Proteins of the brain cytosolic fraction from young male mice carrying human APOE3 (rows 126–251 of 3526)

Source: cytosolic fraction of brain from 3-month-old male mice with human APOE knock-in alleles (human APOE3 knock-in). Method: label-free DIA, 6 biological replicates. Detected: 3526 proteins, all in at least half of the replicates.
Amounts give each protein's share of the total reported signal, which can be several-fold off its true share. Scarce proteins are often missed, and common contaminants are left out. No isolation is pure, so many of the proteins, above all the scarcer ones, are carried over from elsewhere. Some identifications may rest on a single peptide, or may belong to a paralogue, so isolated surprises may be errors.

Symbol,Protein,Share (ppm),Found in,Known location
Ube2v2,Ubiquitin-conjugating enzyme E2 variant 2,1100,6/6,
Pdxk,Pyridoxal kinase,1100,6/6,cytoplasm and cytosol
Fscn1,Fascin,1100,6/6,cytoplasm and cytosol
Cycs,"Cytochrome c, somatic",1100,6/6,mitochondrion
Idh3a,"Isocitrate dehydrogenase [NAD] subunit alpha, mitochondrial",1100,6/6,mitochondrion
Cplx1,Complexin-1,1100,6/6,cytoplasm and cytosol
Rac1,Ras-related C3 botulinum toxin substrate 1,1100,6/6,cell membrane and melanosome
Tppp,Tubulin polymerization-promoting protein,1100,6/6,Golgi and cytoplasm
Map2,Microtubule-associated protein 2,1100,6/6,cytoplasm and cytoskeleton
Gdi2,Rab GDP dissociation inhibitor beta,1100,6/6,cytoplasm and membrane
Actr2,Actin-related protein 2,1100,6/6,cytoplasm and cytoskeleton
Pcp4,Calmodulin regulator protein PCP4,1100,6/6,
Ywhaq,14-3-3 protein theta,1100,6/6,cytoplasm
Glo1,Lactoylglutathione lyase,1000,6/6,
Arpc4,Actin-related protein 2/3 complex subunit 4,1000,6/6,cytoplasm and cytoskeleton
Gda,Guanine deaminase,1000,6/6,
Fabp3,"Fatty acid-binding protein, heart",1000,6/6,cytoplasm
Pfkp,"ATP-dependent 6-phosphofructokinase, platelet type",1000,6/6,cytoplasm
Atp1b1,Sodium/potassium-transporting ATPase subunit beta-1,1000,6/6,cell membrane and apical cell membrane
Gpd1,"Glycerol-3-phosphate dehydrogenase [NAD(+)], cytoplasmic",1000,6/6,cytoplasm
Vsnl1,Visinin-like protein 1,1000,6/6,
Rab14,Ras-related protein Rab-14,1000,6/6,recycling endosome and early endosome membrane
Cyrib,CYFIP-related Rac1 interactor B,1000,6/6,membrane and mitochondrion
Calb1,Calbindin,1000,6/6,
Atp6v1e1,V-type proton ATPase subunit E 1,990,6/6,apical cell membrane and cytoplasmic vesicle
Rtn3,Reticulon-3,990,6/6,endoplasmic reticulum and Golgi
Kif1a,Kinesin-like protein KIF1A,980,6/6,cytoplasm and cytoskeleton
Ncdn,Neurochondrin,980,6/6,cytoplasm and cytosol
Atp1a2,Sodium/potassium-transporting ATPase subunit alpha-2,980,6/6,membrane and cell membrane
Rida,2-iminobutanoate/2-iminopropanoate deaminase,970,6/6,cytoplasm and nucleus
Cmpk1,UMP-CMP kinase,970,6/6,nucleus and cytoplasm
Efhd2,EF-hand domain-containing protein D2,970,6/6,membrane raft
Ap2a2,AP-2 complex subunit alpha-2,960,6/6,cell membrane and membrane
Ndrg2,Protein NDRG2,950,6/6,cytoplasm and perinuclear region
Syt1,Synaptotagmin-1,930,6/6,cytoplasmic vesicle and secretory vesicle membrane
Stip1,Stress-induced-phosphoprotein 1,930,6/6,cytoplasm and nucleus
Fabp5,Fatty acid-binding protein 5,930,6/6,cytoplasm and nucleus
Thy1,Thy-1 membrane glycoprotein,920,6/6,cell membrane
Hspa12a,Heat shock 70 kDa protein 12A,900,6/6,cytoplasm and nucleus
Lasp1,LIM and SH3 domain protein 1,890,6/6,cytoplasm and cell cortex
Capza2,F-actin-capping protein subunit alpha-2,890,6/6,
Rab1a,Ras-related protein Rab-1A,880,6/6,Golgi and endoplasmic reticulum
Atp1a1,Sodium/potassium-transporting ATPase subunit alpha-1,870,6/6,cell membrane and basolateral cell membrane
Cntn1,Contactin-1,870,6/6,cell membrane
Ap2a1,AP-2 complex subunit alpha-1,860,6/6,cell membrane and membrane
Hectd3,E3 ubiquitin-protein ligase HECTD3,860,6/6,cytoplasm and perinuclear region
Bin1,Myc box-dependent-interacting protein 1,850,6/6,nucleus and cytoplasm
Rtn4,Reticulon-4,850,6/6,endoplasmic reticulum and cell membrane
Pdha1,"Pyruvate dehydrogenase E1 component subunit alpha, somatic form, mitochondrial",850,6/6,mitochondrion
Hsp90b1,Endoplasmin,850,6/6,endoplasmic reticulum and sarcoplasmic reticulum lumen
Ap2b1,AP-2 complex subunit beta,850,6/6,cell membrane and membrane
Asrgl1,Isoaspartyl peptidase/L-asparaginase,830,6/6,cytoplasm
Hspa4,Heat shock 70 kDa protein 4,830,6/6,cytoplasm
Actr3b,Actin-related protein 3B,820,6/6,cytoplasm and cytoskeleton
Eef2,Elongation factor 2,820,6/6,cytoplasm and nucleus
Fh,"Fumarate hydratase, mitochondrial",780,6/6,mitochondrion and cytoplasm
Tubb2b,Tubulin beta-2B chain,780,6/6,cytoplasm and cytoskeleton
Cct2,T-complex protein 1 subunit beta,780,6/6,cytoplasm
Ddah1,"N(G),N(G)-dimethylarginine dimethylaminohydrolase 1",780,6/6,
Hsd17b12,Very-long-chain 3-oxoacyl-CoA reductase,780,6/6,endoplasmic reticulum
Calr,Calreticulin,770,6/6,endoplasmic reticulum and cytoplasm
Pdxp,Chronophin,770,6/6,cytoplasm and cytosol
Tpm3,Tropomyosin alpha-3 chain,760,6/6,cytoplasm and cytoskeleton
Hspa4l,Heat shock 70 kDa protein 4L,760,6/6,cytoplasm and nucleus
Rab6b,Ras-related protein Rab-6B,750,6/6,Golgi and endoplasmic reticulum
Atp6v0d1,V-type proton ATPase subunit d 1,750,6/6,membrane and lysosome
Arpc2,Actin-related protein 2/3 complex subunit 2,750,6/6,cytoplasm and cytoskeleton
Eif3a,Eukaryotic translation initiation factor 3 subunit A,750,6/6,cytoplasm and cytoskeleton
Usp5,Ubiquitin carboxyl-terminal hydrolase 5,740,6/6,cytoplasm and stress granule
Phgdh,D-3-phosphoglycerate dehydrogenase,740,6/6,
Idh1,Isocitrate dehydrogenase [NADP] cytoplasmic,730,6/6,cytoplasm and cytosol
Atp6v0a1,V-type proton ATPase 116 kDa subunit a 1,720,6/6,cytoplasmic vesicle and clathrin-coated vesicle membrane
Serpina1d,Alpha-1-antitrypsin 1-4,720,6/6,secreted
Pdhb,"Pyruvate dehydrogenase E1 component subunit beta, mitochondrial",720,6/6,mitochondrion
Ina,Alpha-internexin,710,6/6,
Rab17,Ras-related protein Rab-17,710,6/6,recycling endosome membrane and melanosome
Hpca,Neuron-specific calcium-binding protein hippocalcin,700,6/6,cytoplasm and cytosol
Hspd1,"60 kDa heat shock protein, mitochondrial",700,6/6,mitochondrion
Ganab,Neutral alpha-glucosidase AB,690,6/6,endoplasmic reticulum and Golgi
Map1lc3a,Microtubule-associated protein 1 light chain 3 alpha,690,6/6,endomembrane system and cytoplasmic vesicle
Dld,"Dihydrolipoyl dehydrogenase, mitochondrial",690,6/6,mitochondrion and nucleus
Hprt1,Hypoxanthine-guanine phosphoribosyltransferase,690,6/6,cytoplasm
Dnm1l,Dynamin-1-like protein,690,6/6,cytoplasm and cytosol
Psat1,Phosphoserine aminotransferase,690,6/6,
Nudt3,Diphosphoinositol polyphosphate phosphohydrolase 1,690,6/6,cytoplasm and nucleus
Idh2,"Isocitrate dehydrogenase [NADP], mitochondrial",680,6/6,mitochondrion
Cnrip1,CB1 cannabinoid receptor-interacting protein 1,680,6/6,
Dbi,Acyl-CoA-binding protein,680,6/6,endoplasmic reticulum and Golgi
Ap2s1,AP-2 complex subunit sigma,680,6/6,cell membrane and membrane
Nefl,Neurofilament light polypeptide,670,6/6,cell projection and axon
Cand1,Cullin-associated NEDD8-dissociated protein 1,660,6/6,cytoplasm and nucleus
Npepps,Puromycin-sensitive aminopeptidase,660,6/6,cytoplasm and cytosol
Gnb1,Guanine nucleotide-binding protein G(I)/G(S)/G(T) subunit beta-1,660,6/6,
Septin7,Septin-7,650,6/6,cytoplasm and chromosome
Rtn1,Reticulon-1,650,6/6,endoplasmic reticulum and Golgi
Ppp1r7,Protein phosphatase 1 regulatory subunit 7,650,6/6,nucleus
Rab11b,Ras-related protein Rab-11B,650,6/6,recycling endosome membrane and cytoplasmic vesicle
Cbr1,Carbonyl reductase [NADPH] 1,650,6/6,cytoplasm
Eef1g,Elongation factor 1-gamma,640,6/6,
Nefm,Neurofilament medium polypeptide,640,6/6,cytoplasm and cytoskeleton
Gstm2,Glutathione S-transferase Mu 2,640,3/6,cytoplasm
Rap1gds1,Rap1 GTPase-GDP dissociation stimulator 1,640,6/6,cytoplasm and cytosol
Dpysl5,Dihydropyrimidinase-related protein 5,630,6/6,cytoplasm
Fabp7,"Fatty acid-binding protein, brain",630,6/6,cytoplasm
Ddt,D-dopachrome decarboxylase,630,6/6,cytoplasm
Dpysl4,Dihydropyrimidinase-related protein 4,620,6/6,cytoplasm
Cnp,"2',3'-cyclic-nucleotide 3'-phosphodiesterase",620,6/6,membrane and melanosome
Eif5a,Eukaryotic translation initiation factor 5A-1,620,6/6,cytoplasm and nucleus
Crym,Ketimine reductase mu-crystallin,610,6/6,cytoplasm
Psmd14,26S proteasome non-ATPase regulatory subunit 14,610,6/6,
Psmb1,Proteasome subunit beta type-1,610,6/6,cytoplasm and nucleus
Ppp2cb,Serine/threonine-protein phosphatase 2A catalytic subunit beta isoform,610,3/6,cytoplasm and nucleus
Ppa1,Inorganic pyrophosphatase,610,6/6,cytoplasm
Cct8,T-complex protein 1 subunit theta,610,6/6,cytoplasm and cytoskeleton
Slc1a2,Excitatory amino acid transporter 2,600,6/6,cell membrane
Arpc1a,Actin-related protein 2/3 complex subunit 1A,600,6/6,cytoplasm and cytoskeleton
Tagln3,Transgelin-3,600,6/6,
Sptan1,"Spectrin alpha chain, non-erythrocytic 1",600,6/6,cytoplasm and cytoskeleton
Psma7,Proteasome subunit alpha type-7,600,6/6,cytoplasm and nucleus
Arrb1,Beta-arrestin-1,590,6/6,cytoplasm and nucleus
Anxa5,Annexin A5,590,6/6,
Pafah1b1,Platelet-activating factor acetylhydrolase IB subunit beta,590,6/6,cytoplasm and cytoskeleton
Dlst,"Dihydrolipoyllysine-residue succinyltransferase component of 2-oxoglutarate dehydrogenase complex, mitochondrial",590,6/6,mitochondrion and nucleus
Cotl1,Coactosin-like protein,580,6/6,cytoplasm and cytoskeleton
Ckap5,Cytoskeleton-associated protein 5,580,6/6,cytoplasm and cytoskeleton
Stx1b,Syntaxin-1B,580,6/6,membrane